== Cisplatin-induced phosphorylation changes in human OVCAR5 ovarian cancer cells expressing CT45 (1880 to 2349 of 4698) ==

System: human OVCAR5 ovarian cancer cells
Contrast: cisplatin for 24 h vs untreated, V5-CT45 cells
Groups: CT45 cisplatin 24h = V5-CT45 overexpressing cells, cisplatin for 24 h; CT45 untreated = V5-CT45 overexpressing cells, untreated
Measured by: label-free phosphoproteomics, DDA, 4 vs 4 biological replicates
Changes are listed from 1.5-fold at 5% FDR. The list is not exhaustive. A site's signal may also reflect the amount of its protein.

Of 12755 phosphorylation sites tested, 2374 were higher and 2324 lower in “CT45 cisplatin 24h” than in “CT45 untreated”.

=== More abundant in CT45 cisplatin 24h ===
Gene	Residue	Protein id	Fold change	Same direction in
OSBPL10	S64	Q9BXB5	3.2×	4/4
IRF2BP1	S384	Q8IU81	3.2×	4/4
ZYX	S288	Q15942	3.2×	3/3
TJP3	S856	O95049	3.2×	4/4
TBC1D4	S648	O60343	3.2×	4/4
CDK12	S256	Q9NYV4	3.2×	2/2
RAD23B	T155	P54727	3.2×	4/4
PIKFYVE	S20	Q9Y2I7	3.2×	3/3
BNIP3L	S120	O60238	3.2×	3/3
RELL1	S161	Q8IUW5	3.2×	4/4
CMTM8	S18	Q8IZV2	3.2×	3/3
OGFR	S517	Q9NZT2	3.2×	4/4
HBP1	S430	O60381	3.2×	4/4
BCL6	S343	P41182	3.2×	3/3
USP34	T3381	Q70CQ2	3.2×	3/3
PIEZO1	S1820	Q92508	3.2×	4/4
KIF2A	S75	O00139	3.2×	4/4
ZC3HC1	S411	Q86WB0	3.2×	4/4
ANKRD26	S312 and/or S314	Q9UPS8	3.1×	4/4
SASH1	S90 and/or S101	O94885	3.1×	4/4
SMARCC2	S302	Q8TAQ2	3.1×	4/4
RSF1	S622	Q96T23	3.1×	4/4
GYS1	S727	P13807	3.1×	4/4
GLCCI1	S148	Q86VQ1	3.1×	4/4
ZDHHC5	S345	Q9C0B5	3.1×	4/4
NOP58	S514	Q9Y2X3	3.1×	4/4
ARID1A	S702	O14497	3.1×	3/3
CTDSPL2	T86	Q05D32	3.1×	2/2
PXN	S126	P49023	3.1×	4/4
MINK1	S749	Q8N4C8	3.1×	4/4
TRPS1	S1081	Q9UHF7	3.1×	4/4
SAP30L	S99	Q9HAJ7	3.1×	4/4
PHF21A	S455	Q96BD5	3.1×	4/4
MON1B	S59	Q7L1V2	3.1×	4/4
AKAP8	S339	O43823	3.1×	4/4
BCL9L	S121	Q86UU0	3.1×	4/4
PNN	S413	Q9H307	3.1×	3/3
MIDEAS	T715	Q6PJG2	3.1×	4/4
SGTA	T303	O43765	3.1×	3/3
KIDINS220	S1359	Q9ULH0	3.1×	4/4
TNS1	T1370	Q9HBL0	3.1×	3/3
ZCCHC8	T492	Q6NZY4	3.1×	4/4
HDGFL2	S369	Q7Z4V5	3.1×	4/4
TAOK3	S324	Q9H2K8	3.1×	3/3
NOL8	S890	Q76FK4	3.1×	4/4
MYO9B	T1271	Q13459	3.1×	4/4
RIF1	S1876	Q5UIP0	3.1×	4/4
HIRIP3	S143	Q9BW71	3.1×	4/4
HIRIP3	S142	Q9BW71	3.1×	4/4
SRRM2	S1621	Q9UQ35	3.1×	4/4
EPB41L2	S39	O43491	3.1×	4/4
C7orf25	S208 and/or S212	Q9BPX7	3.1×	3/3
EPB41L1	S546	Q9H4G0	3.1×	4/4
TANC2	S1824	Q9HCD6	3.1×	2/2
MAPT	S519	P10636	3.1×	4/4
TJP3	S319	O95049	3.1×	4/4
LEMD3	S144	Q9Y2U8	3.1×	4/4
TOX4	T176	O94842	3.1×	4/4
SRSF7	S192	Q16629	3.1×	4/4
RETREG3	S435 and/or S436	Q86VR2	3.1×	4/4
CCDC9	T389	Q9Y3X0	3.1×	2/2
ZRANB2	S193	O95218	3.1×	2/2
DEK	S306	P35659	3.1×	3/3
CARHSP1	S32	Q9Y2V2	3.1×	4/4
PPP2R5E	S34	Q16537	3.1×	4/4
SENP6	S362	Q9GZR1	3.1×	3/3
CEP95	S453	Q96GE4	3×	4/4
GATAD2B	S334 and/or S338	Q8WXI9	3×	4/4
TBC1D10A	S43	Q9BXI6	3×	4/4
RBSN	S219	Q9H1K0	3×	3/3
CASKIN2	S697	Q8WXE0	3×	4/4
MAP1A	S2238	P78559	3×	4/4
CLASP2	S525	O75122	3×	4/4
SIPA1	S55	Q96FS4	3×	2/2
SON	S1952	P18583	3×	4/4
INCENP	S306	Q9NQS7	3×	4/4
NUP214	S433	P35658	3×	4/4
EXOC1	S472	Q9NV70	3×	2/2
MPRIP	S289	Q6WCQ1	3×	4/4
PRAG1	S737	Q86YV5	3×	4/4
CEP170	S1529	Q5SW79	3×	4/4
LEMD3	S140	Q9Y2U8	3×	4/4
SETD2	S321 and/or S323	Q9BYW2	3×	4/4
PPP4R1	S944	Q8TF05	3×	2/2
MARK2	S621	Q7KZI7	3×	2/2
KIF20A	S528	O95235	3×	4/4
RAB8A	S185	P61006	3×	4/4
HDGFL2	S149	Q7Z4V5	3×	3/3
ZC3H15	S381	Q8WU90	3×	4/4
PHC2	S621	Q8IXK0	3×	4/4
TLE4	S206	Q04727	3×	4/4
CANX	S564	P27824	3×	4/4
ATN1	S107	P54259	3×	4/4
SON	S1948	P18583	3×	4/4
UNK	S378	Q9C0B0	3×	4/4
TP53BP1	S301	Q12888	3×	4/4
PPIG	S356	Q13427	3×	4/4
ITGB1BP1	S11	O14713	3×	4/4
LARP4B	S736	Q92615	3×	4/4
EP300	S2309	Q09472	3×	3/3
FIP1L1	S496	Q6UN15	3×	3/3
SPINDOC	S148	Q9BUA3	3×	4/4
CLK3	S76 and/or S78	P49761	3×	3/3
RB1CC1	S653	Q8TDY2	3×	4/4
SRRM2	S420	Q9UQ35	3×	4/4
HUWE1	S3816	Q7Z6Z7	3×	4/4
CDK12	S325	Q9NYV4	2.9×	4/4
THRAP3	S53	Q9Y2W1	2.9×	3/3
HEXIM2	S81	Q96MH2	2.9×	4/4
PARVA	S8	Q9NVD7	2.9×	4/4
MLPH	S314	Q9BV36	2.9×	4/4
MKI67	S357	P46013	2.9×	4/4
MIER1	S372	Q8N108	2.9×	4/4
ZC3H13	S370	Q5T200	2.9×	4/4
DKC1	S455	O60832	2.9×	3/3
MATR3	S596	P43243	2.9×	4/4
EME1	S85 and/or S87	Q96AY2	2.9×	4/4
SRRM2	T856	Q9UQ35	2.9×	2/2
SAMD4A	T424	Q9UPU9	2.9×	3/3
MKI67	T1139	P46013	2.9×	4/4
NHSL1	S1388	Q5SYE7	2.9×	4/4
EIF5B	S182	O60841	2.9×	4/4
BRWD1	S2018 and/or S2020	Q9NSI6	2.9×	3/3
TCOF1	T168	Q13428	2.9×	2/2
SOS1	S1082	Q07889	2.9×	4/4
FXR2	S410 and/or T411	P51116	2.9×	4/4
SORBS2	S299	O94875	2.9×	4/4
PDLIM5	S134	Q96HC4	2.9×	4/4
GPHN	S188	Q9NQX3	2.9×	4/4
RBM12B	S254	Q8IXT5	2.9×	3/3
SH3BP4	S11	Q9P0V3	2.9×	3/3
SRRM2	S2032 and/or T2034	Q9UQ35	2.9×	4/4
PXN	S130	P49023	2.9×	4/4
CARHSP1	S30	Q9Y2V2	2.9×	4/4
PRPF40A	S885	O75400	2.9×	4/4
FGD3	S128	Q5JSP0	2.9×	4/4
SETD2	S2080 and/or S2082	Q9BYW2	2.9×	4/4
RYBP	S214	Q8N488	2.9×	3/3
KIF24	S909	Q5T7B8	2.9×	4/4
MYO18A	S2002	Q92614	2.9×	4/4
RBM12B	S250	Q8IXT5	2.9×	3/3
ANKRD17	S1696	O75179	2.9×	3/3
GRIPAP1	S669	Q4V328	2.9×	4/4
NAA15	S856	Q9BXJ9	2.9×	4/4
NAA15	S855	Q9BXJ9	2.9×	4/4
SRRM2	S952	Q9UQ35	2.9×	4/4
TOP2B	S1576	Q02880	2.9×	4/4
DCP1A	T531	Q9NPI6	2.9×	4/4
BUD13	S197	Q9BRD0	2.9×	4/4
AHDC1	S846 and/or S849	Q5TGY3	2.9×	4/4
SLC12A7	S40	Q9Y666	2.9×	4/4
UBAP2L	S439	Q14157	2.9×	4/4
UBAP2L	S609	Q14157	2.9×	4/4
TOP2A	S1392	P11388	2.9×	4/4
CDR2L	S308	Q86X02	2.9×	3/3
RALBP1	S30	Q15311	2.9×	4/4
WEE1	S139	P30291	2.9×	4/4
MYBBP1A	S1267	Q9BQG0	2.9×	4/4
BAG3	S291	O95817	2.9×	4/4
RASAL2	T839	Q9UJF2	2.9×	2/2
CLASP2	S455	O75122	2.9×	4/4
TMED8	S21	Q6PL24	2.9×	4/4
UBAP2L	S477	Q14157	2.9×	4/4
SMARCAD1	S211	Q9H4L7	2.9×	4/4
LSR	S382	Q86X29	2.9×	4/4
EHBP1	S747	Q8NDI1	2.9×	3/3
FAM83H	S850	Q6ZRV2	2.9×	4/4
USP11	S648	P51784	2.9×	4/4
OXR1	S201	Q8N573	2.9×	4/4
EIF4EBP1	T77	Q13541	2.9×	4/4
NHSL1	S1386	Q5SYE7	2.9×	4/4
PHIP	T1480	Q8WWQ0	2.9×	4/4
CLCC1	S524	Q96S66	2.9×	4/4
DENND4C	S1278	Q5VZ89	2.8×	3/3
PSD4	S134	Q8NDX1	2.8×	4/4
CADPS2	S56 and/or S58	Q86UW7	2.8×	3/3
VCPIP1	S757	Q96JH7	2.8×	4/4
LRRFIP1	S766	Q32MZ4	2.8×	2/2
CD2AP	T551	Q9Y5K6	2.8×	2/2
SF3B2	T311	Q13435	2.8×	4/4
ZC3HC1	S338	Q86WB0	2.8×	4/4
PRCC	S157	Q92733	2.8×	4/4
CEP43	S156	O95684	2.8×	4/4
EPB41L5	S436	Q9HCM4	2.8×	4/4
SMC4	S27	Q9NTJ3	2.8×	4/4
MED12	S698	Q93074	2.8×	4/4
L3MBTL2	S688	Q969R5	2.8×	4/4
PRP4K	S578	Q13523	2.8×	4/4
UBAP2L	S467	Q14157	2.8×	4/4
MED13	S530 and/or S537	Q9UHV7	2.8×	4/4
PAN3	T350	Q58A45	2.8×	4/4
CLASP1	S1091	Q7Z460	2.8×	2/2
PSMD1	S315	Q99460	2.8×	4/4
CDK13	S436	Q14004	2.8×	4/4
BRWD1	S1904 and/or S1905 and/or S1907	Q9NSI6	2.8×	4/4
USP20	S134	Q9Y2K6	2.8×	4/4
IWS1	S157	Q96ST2	2.8×	4/4
SVIL	S270	O95425	2.8×	4/4
USP34	T3383	Q70CQ2	2.8×	3/3
BRCA1	S1217 and/or S1218	P38398	2.8×	4/4
ZDHHC5	T348	Q9C0B5	2.8×	4/4
SRRM2	S1103	Q9UQ35	2.8×	4/4
SMG1	T3550	Q96Q15	2.8×	4/4
NCOA3	S640	Q9Y6Q9	2.8×	4/4
SMC3	S1067	Q9UQE7	2.8×	4/4
PIMREG	S137	Q9BSJ6	2.8×	3/3
PPFIBP1	S40	Q86W92	2.8×	3/3
PPP4R3A	S771	Q6IN85	2.8×	4/4
SRRM2	S436	Q9UQ35	2.8×	4/4
YJU2	S211 and/or S213	Q9BW85	2.8×	4/4
APC	S2242	P25054	2.8×	3/3
NFIA	S287	Q12857	2.8×	2/2
NHSL3	S409	Q9P206	2.8×	4/4
RING1	S229	Q06587	2.8×	3/3
MCMBP	S162	Q9BTE3	2.8×	2/2
SRRM1	T614	Q8IYB3	2.8×	4/4
RB1CC1	S1222	Q8TDY2	2.8×	4/4
BUD13	S201	Q9BRD0	2.8×	4/4
PRRC2C	S187	Q9Y520	2.8×	4/4
JMJD1C	S641	Q15652	2.8×	4/4
PAN3	S354	Q58A45	2.8×	3/3
DYNC1LI2	S443	O43237	2.8×	4/4
SP110	S256	Q9HB58	2.8×	4/4
PCM1	S116	Q15154	2.8×	4/4
LSM14B	S104	Q9BX40	2.8×	2/2
MDN1	S4752 and/or S4754	Q9NU22	2.8×	4/4
LRBA	S1139	P50851	2.8×	4/4
NIPBL	S284	Q6KC79	2.8×	4/4
RUNDC1	S71	Q96C34	2.8×	4/4
MPHOSPH8	S138	Q99549	2.8×	4/4
DNAJC17	S112	Q9NVM6	2.8×	4/4
BRCA1	S423	P38398	2.8×	4/4
CDCA5	S107	Q96FF9	2.8×	4/4
DEK	S307	P35659	2.8×	3/3
SGO1	T425	Q5FBB7	2.8×	2/2

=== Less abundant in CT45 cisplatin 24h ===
Gene	Site	Accession	Fold change	Same direction in
STK17A	S13	Q9UEE5	2.6×	4/4
TMEM87A	S540	Q8NBN3	2.6×	2/2
H1-3	T18	P16402	2.6×	4/4
TCF20	S1522	Q9UGU0	2.6×	4/4
CLCN2	S731	P51788	2.6×	2/2
UNC13D	S150	Q70J99	2.6×	4/4
PPP1R10	S313	Q96QC0	2.6×	3/3
CIC	S1210	Q96RK0	2.6×	4/4
BICD2	S582	Q8TD16	2.6×	4/4
SCYL2	S677	Q6P3W7	2.6×	2/2
EIF3H	S183	O15372	2.6×	4/4
SCRIB	S1486	Q14160	2.6×	3/3
RASA1	S831	P20936	2.6×	2/2
MORF4L2	S71	Q15014	2.6×	3/3
ADGRE5	S831	P48960	2.6×	4/4
EEF1D	S64	P29692	2.6×	4/4
PTPN13	S2032	Q12923	2.6×	4/4
CTTN	S447	Q14247	2.6×	2/2
AHCTF1	S1541	Q8WYP5	2.6×	4/4
PLEC	S4672	Q15149	2.6×	4/4
SDAD1	S585	Q9NVU7	2.6×	4/4
MCM2	S381	P49736	2.6×	4/4
MAP4	S1151	P27816	2.6×	2/2
PHB2	S293	Q99623	2.6×	3/3
AHNAK	S570	Q09666	2.6×	4/4
MPHOSPH8	S85	Q99549	2.6×	3/3
OARD1	S4	Q9Y530	2.6×	4/4
CLMN	S419	Q96JQ2	2.6×	4/4
PRPF38A	S209	Q8NAV1	2.6×	4/4
LMO7	S895	Q8WWI1	2.6×	4/4
FAM120A	S417	Q9NZB2	2.6×	3/3
ARHGEF26	S725	Q96DR7	2.6×	4/4
RBBP6	S1179	Q7Z6E9	2.6×	4/4
BRCA2	S3239	P51587	2.6×	2/2
EIF4ENIF1	S5	Q9NRA8	2.6×	2/2
ARHGEF28	S1538	Q8N1W1	2.6×	3/3
CDK12	T692	Q9NYV4	2.6×	4/4
SPECC1L	S887	Q69YQ0	2.6×	4/4
RIF1	S2391	Q5UIP0	2.6×	2/2
SARG	S519	Q9BW04	2.6×	4/4
NHSL3	S161 and/or T162	Q9P206	2.6×	4/4
YAP1	S61	P46937	2.6×	4/4
PTTG1	S165	O95997	2.6×	4/4
FTSJ1	S271	Q9UET6	2.6×	3/3
SLC7A6OS	S16	Q96CW6	2.6×	4/4
PTPN14	S512	Q15678	2.6×	3/3
MLLT1	S267	Q03111	2.6×	3/3
EHD4	S459	Q9H223	2.6×	2/2
TMEM131	S1375	Q92545	2.6×	3/3
RBM33	S765	Q96EV2	2.6×	4/4
SPEN	S2120	Q96T58	2.6×	4/4
CHMP4B	S184	Q9H444	2.6×	3/3
LIMA1	S362	Q9UHB6	2.6×	4/4
POLR1G	S285	O15446	2.6×	4/4
AJUBA	S79	Q96IF1	2.6×	4/4
WDR44	S50	Q5JSH3	2.6×	3/3
PRRC2C	S2105	Q9Y520	2.6×	4/4
HMGB1	S35	P09429	2.6×	4/4
ANKIB1	S737	Q9P2G1	2.6×	3/3
CEP131	S47	Q9UPN4	2.6×	4/4
MYSM1	S340	Q5VVJ2	2.6×	4/4
BMS1	S639	Q14692	2.6×	4/4
RALBP1	S11	Q15311	2.6×	2/2
RIOK2	S442	Q9BVS4	2.6×	3/3
PI4K2B	S466	Q8TCG2	2.6×	3/3
TJP2	S702	Q9UDY2	2.6×	4/4
PHLDB2	S489	Q86SQ0	2.5×	4/4
LMNA	S652	P02545	2.5×	2/2
ZNF280C	S80	Q8ND82	2.5×	2/2
RRP1	S383	P56182	2.5×	2/2
CDCA8	S250	Q53HL2	2.5×	2/2
OSMR	S826	Q99650	2.5×	2/2
ARHGEF17	S420	Q96PE2	2.5×	4/4
DAP	S3	P51397	2.5×	4/4
F3	S295	P13726	2.5×	3/3
ATXN2L	S594	Q8WWM7	2.5×	4/4
BOD1L1	S1531	Q8NFC6	2.5×	4/4
SLC4A7	T1167	Q9Y6M7	2.5×	4/4
PPP1R12A	S910	O14974	2.5×	3/3
MEPCE	S254	Q7L2J0	2.5×	4/4
THAP4	S299	Q8WY91	2.5×	3/3
RBM14	S623	Q96PK6	2.5×	4/4
COBLL1	S947	Q53SF7	2.5×	4/4
CDK7	T170	P50613	2.5×	4/4
EFHD2	S11	Q96C19	2.5×	4/4
SLC16A3	S436	O15427	2.5×	4/4
INTS1	S104	Q8N201	2.5×	3/3
NR3C1	S203	P04150	2.5×	4/4
NELFE	S131	P18615	2.5×	2/2
BCLAF1	S385	Q9NYF8	2.5×	4/4
PPP1R37	S576	O75864	2.5×	4/4
STMN1	S63	P16949	2.5×	4/4
TP53BP1	S809	Q12888	2.5×	3/3
GNB2	S2	P62879	2.5×	2/2
WRN	S1133	Q14191	2.5×	4/4
SQSTM1	S272	Q13501	2.5×	4/4
EEF1D	S133	P29692	2.5×	4/4
BOD1L1	S3029	Q8NFC6	2.5×	2/2
CHMP2B	S199	Q9UQN3	2.5×	4/4
FAM171A1	S525	Q5VUB5	2.5×	3/3
AHNAK	T490	Q09666	2.5×	4/4
NPM1	S137	P06748	2.5×	4/4
MCM4	S131	P33991	2.5×	4/4
PAPOLG	S508	Q9BWT3	2.5×	4/4
COG4	S6	Q9H9E3	2.5×	4/4
R3HDM1	S973	Q15032	2.5×	4/4
PAICS	S27	P22234	2.5×	4/4
BIRC6	S590	Q9NR09	2.5×	3/3
DKC1	S21	O60832	2.5×	4/4
RBM42	S135	Q9BTD8	2.5×	4/4
PANK2	S189	Q9BZ23	2.5×	4/4
TMEM184B	S338	Q9Y519	2.5×	2/2
DNTTIP2	S251	Q5QJE6	2.5×	3/3
FOXK1	S101	P85037	2.5×	4/4
MAP4	T571	P27816	2.5×	4/4
USP10	T100	Q14694	2.5×	4/4
PKP4	S776	Q99569	2.5×	4/4
SPATS2L	S159	Q9NUQ6	2.5×	4/4
PLEC	S125	Q15149	2.5×	4/4
AAK1	T606	Q2M2I8	2.5×	4/4
PKM	S249	P14618	2.5×	4/4
MREG	S213	Q8N565	2.5×	4/4
FZD6	S653	O60353	2.5×	4/4
THRAP3	S55	Q9Y2W1	2.5×	4/4
HSPE1	S51	P61604	2.5×	2/2
AMOTL1	S809	Q8IY63	2.5×	4/4
NCAPH	S81	Q15003	2.5×	4/4
KRT19	S72	P08727	2.5×	2/2
NES	S320	P48681	2.5×	2/2
TJP2	S266	Q9UDY2	2.5×	4/4
RC3H2	S1119	Q9HBD1	2.5×	4/4
GOLGA5	S116	Q8TBA6	2.5×	4/4
MVP	S445	Q14764	2.5×	3/3
MECP2	S229	P51608	2.5×	4/4
CSRP1	S192	P21291	2.5×	4/4
TRIM5	S86	Q9C035	2.5×	2/2
USP24	S1299	Q9UPU5	2.5×	4/4
ARHGAP32	S1203	A7KAX9	2.5×	2/2
POLR1G	S359	O15446	2.5×	4/4
NEDD4L	S303	Q96PU5	2.5×	2/2
ZFY	S270	P08048	2.5×	2/2
PAK2	S132	Q13177	2.5×	3/3
DNAH6	S1679	Q9C0G6	2.5×	3/3
BIRC6	S490	Q9NR09	2.5×	4/4
CCNL2	S330	Q96S94	2.5×	2/2
ARHGEF5	S606	Q12774	2.5×	4/4
CSNK2A1	S2	P68400	2.5×	2/2
TUBGCP3	S515	Q96CW5	2.5×	3/3
SAFB2	S513	Q14151	2.5×	4/4
TRIO	S2417	O75962	2.5×	3/3
STMN1	S38	P16949	2.5×	4/4
MYO9B	S717	Q13459	2.5×	4/4
CALD1	S789	Q05682	2.5×	4/4
MTCL1	S1561	Q9Y4B5	2.5×	4/4
ZHX1	S202	Q9UKY1	2.5×	4/4
DLGAP4	S973	Q9Y2H0	2.5×	2/2
IWS1	S720	Q96ST2	2.4×	4/4
DSN1	S331	Q9H410	2.4×	2/2
FLNA	S2152	P21333	2.4×	4/4
TP53BP1	S316	Q12888	2.4×	4/4
MACF1	S4553	H3BQK9	2.4×	4/4
SMG7	S520	Q92540	2.4×	2/2
H1-4/H1-3/H1-2	S36	P10412	2.4×	4/4
RPLP2	S17	P05387	2.4×	4/4
KRT18	S399	P05783	2.4×	4/4
MAP4	T521	P27816	2.4×	4/4
ESS2	S292	Q96DF8	2.4×	4/4
SOWAHB	S271	A6NEL2	2.4×	3/3
SDE2	S266	Q6IQ49	2.4×	3/3
MKI67	S2708	P46013	2.4×	4/4
F2RL1	S373	P55085	2.4×	4/4
HDGF	S239	P51858	2.4×	4/4
ARHGAP29	S913	Q52LW3	2.4×	4/4
IRF3	S175	Q14653	2.4×	4/4
ARHGEF28	S758	Q8N1W1	2.4×	2/2
WDR4	S411	P57081	2.4×	3/3
HSPBP1	S351	Q9NZL4	2.4×	3/3
AHNAK	S201	Q09666	2.4×	2/2
NFIC	S323	P08651	2.4×	3/3
DDX39B	T172	Q13838	2.4×	4/4
AHNAK	S3360	Q09666	2.4×	4/4
ZC3H14	S515	Q6PJT7	2.4×	4/4
SRRM2	S1028	Q9UQ35	2.4×	3/3
NCOA2	S736	Q15596	2.4×	4/4
MPHOSPH8	S192	Q99549	2.4×	4/4
C1orf226	S18	A1L170	2.4×	4/4
SNTB2	S395	Q13425	2.4×	3/3
MAP7D1	S313	Q3KQU3	2.4×	3/3
ZNF830	S225	Q96NB3	2.4×	3/3
TOPORS	S81	Q9NS56	2.4×	3/3
GTF3C2	S893	Q8WUA4	2.4×	4/4
NEXN	S80	Q0ZGT2	2.4×	4/4
WDR44	S344	Q5JSH3	2.4×	3/3
BYSL	S98	Q13895	2.4×	3/3
ADCY3	S525	O60266	2.4×	4/4
CEP170	T644	Q5SW79	2.4×	4/4
PTPN12	S449	Q05209	2.4×	4/4
MPHOSPH8	S164	Q99549	2.4×	4/4
SRRM2	S1460	Q9UQ35	2.4×	4/4
PKM	S37	P14618	2.4×	4/4
ACACA	S80	Q13085	2.4×	4/4
APEH	S187	P13798	2.4×	4/4
DSP	S2209	P15924	2.4×	4/4
AAK1	S637	Q2M2I8	2.4×	4/4
CEP41	S363	Q9BYV8	2.4×	4/4
SRSF11	S449	Q05519	2.4×	4/4
EEF1D	T129	P29692	2.4×	4/4
DNAJA1	S335	P31689	2.4×	3/3
TBC1D10A	S489	Q9BXI6	2.4×	2/2
RPA1	S38	P27694	2.4×	4/4
RASSF8	S129	Q8NHQ8	2.4×	4/4
PRP4K	Y849	Q13523	2.4×	4/4
EHD2	S470	Q9NZN4	2.4×	4/4
BOD1L1	S3019	Q8NFC6	2.4×	4/4
PNPLA2	S404	Q96AD5	2.4×	2/2
TLN1	S979	Q9Y490	2.4×	3/3
RPTOR	S722	Q8N122	2.4×	4/4
CDK11B/CDK11A	S589	P21127	2.4×	4/4
SHROOM1	S133	Q2M3G4	2.4×	2/2
GIGYF2	S139	Q6Y7W6	2.4×	4/4
HMG20A	S105	Q9NP66	2.4×	4/4
GEMIN5	S757	Q8TEQ6	2.4×	3/3
CAMKK2	S495	Q96RR4	2.4×	4/4
ITGB1	S785	P05556	2.4×	4/4
FNBP4	T517	Q8N3X1	2.4×	3/3
PPIL4	S178	Q8WUA2	2.4×	4/4
PDAP1	S178	Q13442	2.4×	3/3
SNRPD2	S2	P62316	2.4×	3/3
ZGPAT	S373	Q8N5A5	2.4×	4/4
MARCKS	S170	P29966	2.4×	4/4
SYNRG	S473	Q9UMZ2	2.4×	4/4
CHAMP1	S416	Q96JM3	2.4×	2/2
KRT18	S398	P05783	2.4×	4/4
RAI1	S1374	Q7Z5J4	2.4×	4/4
LIMA1	S741	Q9UHB6	2.4×	4/4